**Tetratricopeptide repeat protein 39B (Ttc39b), Rattus norvegicus**

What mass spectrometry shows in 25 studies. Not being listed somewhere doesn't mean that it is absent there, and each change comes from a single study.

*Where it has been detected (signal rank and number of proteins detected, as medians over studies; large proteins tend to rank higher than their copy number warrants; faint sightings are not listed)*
* astrocytes; #1100 of 3700 (1 study)
* NR8383 cells; #2100 of 6000 (1 study)
* neurointermediate lobe of pituitary; #2700 of 7400 (2 studies, 2500 to 2900)
* spinal cord; #2700 of 5500 (4 studies, 1600 to 3900)
* heart; #3000 of 5500 (2 studies, 2400 to 3600)
* kidney; #3600 of 7600 (2 studies, 3300 to 3800)
* lateral septum; #2600 of 3800 (1 study)
* testis; #2800 of 4400 (2 studies, 1700 to 3900)
* frontal cortex; #3500 of 6700 (1 study)
* kidney tubules; #3400 of 5900 (1 study)
* liver; #2900 of 4100 (3 studies, 1200 to 3500)
* hippocampus; #4400 of 7300 (2 studies, 3700 to 5000)
* INS-1E cells; #6800 of 10000 (1 study)

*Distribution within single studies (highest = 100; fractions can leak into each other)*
* microvascular fragment spheroids 100, angiotumoroids 48, tumor cell spheroids 36

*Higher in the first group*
* doxorubicin vs saline — hearts of young Sprague-Dawley rats, males and females pooled — 1.8× (n=6)
* Tbx18 transduction vs GFP transduction — neonatal rat ventricular myocytes in culture — 1.5× (n=5)

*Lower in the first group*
* angiotumoroid (tumor cells plus microvascular fragments) vs microvascular fragment spheroid — angiotumoroids of primary rat breast tumor cells co-cultured with adipose-derived microvascular fragments in low-attachment culture vs spheroids of rat adipose-derived microvascular fragments grown in low-attachment culture — 1.9× (n=4)